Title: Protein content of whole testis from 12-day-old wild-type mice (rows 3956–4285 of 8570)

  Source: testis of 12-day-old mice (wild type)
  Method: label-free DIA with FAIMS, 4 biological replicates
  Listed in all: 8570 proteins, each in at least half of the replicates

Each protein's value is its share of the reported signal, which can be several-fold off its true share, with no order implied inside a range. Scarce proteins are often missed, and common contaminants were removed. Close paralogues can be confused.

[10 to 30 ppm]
  Aasdhppt – L-aminoadipate-semialdehyde dehydrogenase-phosphopantetheinyl transferase
  Abcb6 – ATP-binding cassette sub-family B member 6
  Abcg2 – Broad substrate specificity ATP-binding cassette transporter ABCG2
  Abhd5 – 1-acylglycerol-3-phosphate O-acyltransferase ABHD5
  Abitram – Protein Abitram
  Abraxas2 – BRISC complex subunit Abraxas 2
  Ago2 – Protein argonaute-2
  Aida – Axin interactor, dorsalization-associated protein
  Akap13 – A-kinase anchor protein 13
  Akap9 – A-kinase anchor protein 9
  Akr1e2 – 1,5-anhydro-D-fructose reductase
  Alg8 – Dolichyl pyrophosphate Glc1Man9GlcNAc2 alpha-1,3-glucosyltransferase
  Anks1a – Ankyrin repeat and SAM domain-containing protein 1A
  Anpep – Aminopeptidase N
  Arfgef1 – Brefeldin A-inhibited guanine nucleotide-exchange protein 1
  Arhgef12 – Rho guanine nucleotide exchange factor 12
  Arid1b – AT-rich interactive domain-containing protein 1B
  Arl6ip6 – ADP-ribosylation factor-like protein 6-interacting protein 6
  Art3 – Ecto-ADP-ribosyltransferase 3
  Ascc1 – Activating signal cointegrator 1 complex subunit 1
  Ascc3 – Activating signal cointegrator 1 complex subunit 3
  Asrgl1 – Isoaspartyl peptidase/L-asparaginase
  Atg2b – Autophagy-related protein 2 homolog B
  B4galt1 – Beta-1,4-galactosyltransferase 1
  Bin2 – Bridging integrator 2
  Bloc1s1 – Biogenesis of lysosome-related organelles complex 1 subunit 1
  Bnip2 – BCL2/adenovirus E1B 19 kDa protein-interacting protein 2
  Borcs7 – BLOC-1-related complex subunit 7
  Brap – BRCA1-associated protein
  Bst2 – Bone marrow stromal antigen 2
  Casp8 – Caspase-8
  Ccdc12 – Coiled-coil domain-containing protein 12
  Ccdc158 – Coiled-coil domain-containing protein 158
  Ccdc93 – Coiled-coil domain-containing protein 93
  Ccny – Cyclin-Y
  Cd200 – OX-2 membrane glycoprotein
  Cd44 – CD44 antigen
  Cdc45 – Cell division control protein 45 homolog
  Cebpz – CCAAT/enhancer-binding protein zeta
  Cep170b – Centrosomal protein of 170 kDa protein B
  Cep85 – Centrosomal protein of 85 kDa
  Cfap418 – Cilia- and flagella-associated protein 418
  Chpt1 – Cholinephosphotransferase 1
  Ciao2a – Cytosolic iron-sulfur assembly component 2A
  Ckap2 – Cytoskeleton-associated protein 2
  Clcn2 – Chloride channel protein 2
  Clns1a – Methylosome subunit pICln
  Cmc2 – COX assembly mitochondrial protein 2 homolog
  Cnot6l – CCR4-NOT transcription complex subunit 6-like
  Cog3 – Conserved oligomeric Golgi complex subunit 3
  Coil – Coilin
  Col6a5 – Collagen alpha-5(VI) chain
  Commd10 – COMM domain-containing protein 10
  Comtd1 – Catechol O-methyltransferase domain-containing protein 1
  Coq8b – Atypical kinase COQ8B, mitochondrial
  Coro7 – Coronin-7
  Crip1 – Cysteine-rich protein 1
  Crym – Ketimine reductase mu-crystallin
  Cryzl2 – Quinone oxidoreductase-like protein 2
  Csdc2 – Cold shock domain-containing protein C2
  Cux1 – Homeobox protein cut-like 1
  Cyp20a1 – Cytochrome P450 20A1
  Dab2ip – Disabled homolog 2-interacting protein
  Dctn5 – Dynactin subunit 5
  Ddhd2 – Triacylglycerol hydrolase DDHD2
  Ddx43 – RNA helicase
  Dennd10 – DENN domain-containing protein 10
  Dennd4c – DENN domain-containing protein 4C
  Dhrsx – Polyprenol dehydrogenase
  Dhx35 – RNA helicase
  Dhx37 – RNA helicase
  Dido1 – Death-inducer obliterator 1
  Dmac2l – ATP synthase subunit s, mitochondrial
  Dmap1 – DNA methyltransferase 1-associated protein 1
  Dnajb4 – DnaJ homolog subfamily B member 4
  Dnajc21 – DnaJ homolog subfamily C member 21
  Dnmbp – Dynamin-binding protein
  Dock3 – Dedicator of cytokinesis protein 3
  Dock5 – Dedicator of cytokinesis protein 5
  Dock9 – Dedicator of cytokinesis protein 9
  Dym – Dymeclin
  Dync2h1 – Cytoplasmic dynein 2 heavy chain 1
  Ears2 – Nondiscriminating glutamyl-tRNA synthetase EARS2, mitochondrial
  Echdc1 – Ethylmalonyl-CoA decarboxylase
  Edem3 – ER degradation-enhancing alpha-mannosidase-like protein 3
  Eipr1 – EARP and GARP complex-interacting protein 1
  Eps8 – Epidermal growth factor receptor kinase substrate 8
  Erc2 – ERC protein 2
  Esyt1 – Extended synaptotagmin-1
  Esyt3 – Extended synaptotagmin-3
  Etnk2 – Ethanolamine kinase 2
  Ezhip – EZH inhibitory protein
  Fahd2a – Oxaloacetate tautomerase Fahd2a, mitochondrial
  Fam118b – Protein FAM118B
  Fam241a – Uncharacterized protein FAM241A
  Fancd2 – Fanconi anemia group D2 protein homolog
  Fanci – Fanconi anemia group I protein homolog
  Far1 – Fatty acyl-CoA reductase 1
  Fbxo30 – F-box only protein 30
  Fbxo38 – F-box only protein 38
  Fbxw11 – F-box/WD repeat-containing protein 11
  Fgl2 – Fibroleukin
  Fhip2a – FHF complex subunit HOOK interacting protein 2A
  Fnbp1l – Formin-binding protein 1-like
  Focad – Focadhesin
  Gadd45gip1 – Large ribosomal subunit protein mL64
  Gcc2 – GRIP and coiled-coil domain-containing protein 2
  Gga1 – ADP-ribosylation factor-binding protein GGA1
  Gid8 – Glucose-induced degradation protein 8 homolog
  Gins3 – DNA replication complex GINS protein PSF3
  Gins4 – DNA replication complex GINS protein SLD5
  Glcci1 – Glucocorticoid-induced transcript 1 protein
  Gltp – Glycolipid transfer protein
  Gnpat – Dihydroxyacetone phosphate acyltransferase
  Gpatch8 – G patch domain-containing protein 8
  Gpd2 – Glycerol-3-phosphate dehydrogenase, mitochondrial
  Gpn1 – GPN-loop GTPase 1
  Gsdmd – Gasdermin-D
  Gtf3c2 – General transcription factor 3C polypeptide 2
  Gtf3c3 – General transcription factor IIIC, polypeptide 3
  Hace1 – E3 ubiquitin-protein ligase HACE1
  Haus4 – HAUS augmin-like complex subunit 4
  Haus7 – HAUS augmin-like complex subunit 7
  Hbs1l – HBS1-like protein
  Hdhd3 – Haloacid dehalogenase-like hydrolase domain-containing protein 3
  Helz – Probable helicase with zinc finger domain
  Hikeshi – Protein Hikeshi
  Hmmr – Hyaluronan mediated motility receptor
  Hopx – Homeodomain-only protein
  Hs1bp3 – HCLS1-binding protein 3
  Hscb – Iron-sulfur cluster co-chaperone protein HscB
  Htra2 – Serine protease HTRA2, mitochondrial
  Ift140 – Intraflagellar transport protein 140 homolog
  Igf2bp2 – Insulin-like growth factor 2 mRNA-binding protein 2
  Ighg3 – Ig gamma-3 chain C region
  Igkv2-137 – Immunoglobulin kappa chain variable 2-137
  Ikbip – Inhibitor of nuclear factor kappa-B kinase-interacting protein
  Ilvbl – 2-hydroxyacyl-CoA lyase 2
  Impact – Protein IMPACT
  Ints9 – Integrator complex subunit 9
  Iqsec1 – IQ motif and SEC7 domain-containing protein 1
  Isy1 – Pre-mRNA-splicing factor ISY1 homolog
  Itpk1 – Inositol-tetrakisphosphate 1-kinase
  Itpr3 – Inositol 1,4,5-trisphosphate-gated calcium channel ITPR3
  Kcmf1 – E3 ubiquitin-protein ligase KCMF1
  Kctd18 – Potassium channel tetramerisation domain containing 18
  Kdm5a – Lysine-specific demethylase 5A
  Lama4 – Laminin subunit alpha-4
  Lama5 – Laminin subunit alpha-5
  Ltn1 – E3 ubiquitin-protein ligase listerin
  Mad1l1 – Mitotic spindle assembly checkpoint protein MAD1
  Maea – E3 ubiquitin-protein transferase MAEA
  Mapre3 – Microtubule-associated protein RP/EB family member 3
  Med30 – Mediator of RNA polymerase II transcription subunit 30
  Meioc – Meiosis-specific coiled-coil domain-containing protein MEIOC
  Mettl1 – tRNA (guanine-N(7)-)-methyltransferase
  Mfge8 – Lactadherin
  Mia3 – Transport and Golgi organization protein 1 homolog
  Mmgt2 – Membrane magnesium transporter 2
  Mmtag2 – Multiple myeloma tumor-associated protein 2 homolog
  Mphosph8 – M-phase phosphoprotein 8
  Mroh1 – Maestro heat-like repeat-containing protein family member 1
  Mrpl19 – Large ribosomal subunit protein bL19m
  Mrpl34 – Large ribosomal subunit protein bL34m
  Mrpl40 – Large ribosomal subunit protein mL40
  Mrpl44 – Large ribosomal subunit protein mL44
  Mrps15 – Small ribosomal subunit protein uS15m
  Mrps25 – Small ribosomal subunit protein mS25
  Mrps33 – Small ribosomal subunit protein mS33
  Msmo1 – Methylsterol monooxygenase 1
  Mtcl1 – Microtubule cross-linking factor 1
  Myadm – Myeloid-associated differentiation marker
  Myh14 – Myosin-14
  Myo9b – Unconventional myosin-IXb
  Naa20 – N-alpha-acetyltransferase 20
  Naprt – Nicotinate phosphoribosyltransferase
  Ncdn – Neurochondrin
  Ngly1 – Peptide-N(4)-(N-acetyl-beta-glucosaminyl)asparagine amidase
  Nipbl – Nipped-B-like protein
  Noc3l – Nucleolar complex protein 3 homolog
  Nol10 – Nucleolar protein 10
  Nol11 – Nucleolar protein 11
  Npepl1 – Probable aminopeptidase NPEPL1
  Nr2f2 – COUP transcription factor 2
  Nsun5 – 28S rRNA (cytosine-C(5))-methyltransferase
  Ntmt1 – N-terminal Xaa-Pro-Lys N-methyltransferase 1
  Nudt16 – U8 snoRNA-decapping enzyme
  Nxn – Nucleoredoxin
  Oard1 – ADP-ribose glycohydrolase OARD1
  Osbpl2 – Oxysterol-binding protein-related protein 2
  Paat – ATPase PAAT
  Pcif1 – mRNA (2'-O-methyladenosine-N(6)-)-methyltransferase
  Pcmtd1 – Protein-L-isoaspartate O-methyltransferase domain-containing protein 1
  Pcolce – Procollagen C-endopeptidase enhancer 1
  Pcyt2 – Ethanolamine-phosphate cytidylyltransferase
  Pdcl – Phosducin-like protein
  Pde12 – 2',5'-phosphodiesterase 12
  Pdgfra – Platelet-derived growth factor receptor alpha
  Pdxk – Pyridoxal kinase
  Pelo – Protein pelota homolog
  Phaf1 – Phagosome assembly factor 1
  Phf10 – PHD finger protein 10
  Phf8 – Histone lysine demethylase PHF8
  Pip4k2b – Phosphatidylinositol 5-phosphate 4-kinase type-2 beta
  Plekhg5 – Pleckstrin homology domain-containing family G member 5
  Pm20d1 – N-fatty-acyl-amino acid synthase/hydrolase PM20D1
  Pnkd – Probable thioesterase PNKD
  Pnpla8 – Calcium-independent phospholipase A2-gamma
  Pofut1 – GDP-fucose protein O-fucosyltransferase 1
  Poglut1 – Protein O-glucosyltransferase 1
  Polr1d – DNA-directed RNA polymerases I and III subunit RPAC2
  Polr2f – DNA-directed RNA polymerases I, II, and III subunit RPABC2
  Polr2m – DNA-directed RNA polymerase II subunit GRINL1A
  Polr3e – DNA-directed RNA polymerase III subunit RPC5
  Ppan – Suppressor of SWI4 1 homolog
  Ppfibp1 – Liprin-beta-1
  Ppp1r9a – Neurabin I
  Ppt2 – Lysosomal thioesterase PPT2
  Prkcd – Protein kinase C delta type
  Prmt3 – Protein arginine N-methyltransferase 3
  Prmt9 – Protein arginine N-methyltransferase 9
  Psen1 – Presenilin-1
  Psmg3 – Proteasome assembly chaperone 3
  Pten – Phosphatidylinositol 3,4,5-trisphosphate 3-phosphatase and dual-specificity protein phosphatase PTEN
  Ptrhd1 – Putative peptidyl-tRNA hydrolase PTRHD1
  Pwwp3a – PWWP domain-containing DNA repair factor 3A
  Pycard – Apoptosis-associated speck-like protein containing a CARD
  Q8C3W1 – Uncharacterized protein C1orf198 homolog
  Rab11fip3 – Rab11 family-interacting protein 3
  Rabgef1 – Rab5 GDP/GTP exchange factor
  Rabggta – Geranylgeranyl transferase type-2 subunit alpha
  Rabl6 – Rab-like protein 6
  Rad23a – UV excision repair protein RAD23 homolog A
  Ralgapa1 – Ral GTPase-activating protein subunit alpha-1
  Ranbp10 – Ran-binding protein 10
  Rapgef6 – Rap guanine nucleotide exchange factor 2
  Rars2 – Probable arginine--tRNA ligase, mitochondrial
  Rb1 – Retinoblastoma-associated protein
  Rbbp6 – E3 ubiquitin-protein ligase RBBP6
  Rcor2 – REST corepressor 2
  Rfc1 – Replication factor C subunit 1
  Rhot2 – Mitochondrial Rho GTPase 2
  Rhox13 – Homeobox protein Rhox13
  Ric8a – Chaperone Ric-8A
  Rmdn3 – Regulator of microtubule dynamics protein 3
  Rmnd1 – Required for meiotic nuclear division protein 1 homolog
  Rngtt – mRNA-capping enzyme
  Rragc – Ras-related GTP-binding protein C
  Rwdd1 – RWD domain-containing protein 1
  Rxrb – Retinoic acid receptor RXR-beta
  S100pbp – S100P-binding protein
  Samd4b – Protein Smaug homolog 2
  Scarb1 – Scavenger receptor class B member 1
  Scoc – Short coiled-coil protein
  Selenof – Selenoprotein F
  Serpina3m – Serine protease inhibitor A3M
  Serpinb9 – Leukocyte elastase inhibitor
  Serping1 – Plasma protease C1 inhibitor
  Sf3b4 – Splicing factor 3B subunit 4
  Sf3b5 – Splicing factor 3B subunit 5
  Sfn – 14-3-3 protein sigma
  Sgpp1 – Sphingosine-1-phosphate phosphatase 1
  Sgsh – Heparan N-sulfatase
  Slc12a6 – Solute carrier family 12 member 6
  Slc16a3 – Monocarboxylate transporter 4
  Smad4 – Mothers against decapentaplegic homolog 4
  Smg1 – Serine/threonine-protein kinase SMG1
  Snapin – SNARE-associated protein Snapin
  Snx17 – Sorting nexin-17
  Snx33 – Sorting nexin-33
  Sorbs1 – Sorbin and SH3 domain-containing protein 1
  Sos1 – Son of sevenless homolog 1
  Spcs3 – Signal peptidase complex subunit 3
  Spout1 – 28S rRNA (uridine-N(3))-methyltransferase
  Ssna1 – Microtubule nucleation factor SSNA1
  St3gal4 – CMP-N-acetylneuraminate-beta-galactosamide-alpha-2,3-sialyltransferase 4
  Stambp – STAM-binding protein
  Stk17b – Serine/threonine-protein kinase 17B
  Stra8 – Stimulated by retinoic acid gene 8 protein
  Suv39h2 – Histone-lysine N-methyltransferase SUV39H2
  Syf2 – Pre-mRNA-splicing factor SYF2
  Synj1 – Synaptojanin-1
  Taok3 – Serine/threonine-protein kinase TAO3
  Tbc1d4 – TBC1 domain family member 4
  Tbc1d8 – TBC1 domain family member 8
  Tbpl1 – TATA box-binding protein-like 1
  Tcf25 – Ribosome quality control complex subunit TCF25
  Tdrd1 – Tudor domain-containing protein 1
  Terf2 – Telomeric repeat-binding factor 2
  Tgfb1i1 – Transforming growth factor beta-1-induced transcript 1 protein
  Tm9sf1 – Transmembrane 9 superfamily member 1
  Tma16 – Translation machinery-associated protein 16
  Tmem9b – Transmembrane protein 9B
  Tmlhe – Trimethyllysine dioxygenase, mitochondrial
  Tmtc3 – Protein O-mannosyl-transferase TMTC3
  Tpbgl – Trophoblast glycoprotein-like
  Tpd52l1 – Tumor protein D53
  Tram1 – Translocating chain-associated membrane protein 1
  Triobp – TRIO and F-actin-binding protein
  Trmt1l – tRNA (guanine(27)-N(2))-dimethyltransferase
  Ttc19 – Tetratricopeptide repeat protein 19, mitochondrial
  Tubal3 – Tubulin alpha chain-like 3
  Tubgcp4 – Gamma-tubulin complex component 4
  Tyw1 – S-adenosyl-L-methionine-dependent tRNA 4-demethylwyosine synthase TYW1
  Ubr3 – E3 ubiquitin-protein ligase UBR3
  Ugt8 – 2-hydroxyacylsphingosine 1-beta-galactosyltransferase
  Uhrf2 – E3 ubiquitin-protein ligase UHRF2
  Uimc1 – BRCA1-A complex subunit RAP80
  Unkl – Putative E3 ubiquitin-protein ligase UNKL
  Uqcc1 – Ubiquinol-cytochrome c reductase complex assembly factor 1
  Usp12 – Ubiquitin carboxyl-terminal hydrolase 12
  Usp32 – Ubiquitin carboxyl-terminal hydrolase 32
  Utp14a – U3 small nucleolar RNA-associated protein 14 homolog A
  Utrn – Utrophin
  Vamp7 – Vesicle-associated membrane protein 7
  Vasp – Vasodilator-stimulated phosphoprotein
  Vipas39 – Spermatogenesis-defective protein 39 homolog
  Vkorc1l1 – Vitamin K epoxide reductase complex subunit 1-like protein 1
  Vma12 – Vacuolar ATPase assembly protein VMA12
  Vps13a – Intermembrane lipid transfer protein VPS13A
  Vps35l – VPS35 endosomal protein-sorting factor-like
  Wac – WW domain-containing adapter protein with coiled-coil
  Wasf1 – Actin-binding protein WASF1
  Wdr35 – WD repeat-containing protein 35
  Wdr44 – WD repeat-containing protein 44
  Zc3hc1 – Zinc finger C3HC-type protein 1
  Zmat2 – Zinc finger matrin-type protein 2
  Zmym3 – Zinc finger MYM-type protein 3
  Znf428 – Zinc finger protein 428
  Zyg11b – Protein zyg-11 homolog B